== Gallus gallus ACOX3 Acyl-coenzyme A oxidase ==

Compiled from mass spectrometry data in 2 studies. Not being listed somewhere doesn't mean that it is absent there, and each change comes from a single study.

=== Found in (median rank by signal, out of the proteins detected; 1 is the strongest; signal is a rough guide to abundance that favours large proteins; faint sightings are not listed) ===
liver [#2100 of 5300 (1 study)]

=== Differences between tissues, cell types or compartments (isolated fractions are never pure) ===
Gallus gallus embryo cells; migrasomes (collagen) vs cell body: 2.2× higher (n=3)
Gallus gallus embryo cells; migrasomes (trypsin) vs cell body: 2.1× higher (n=2)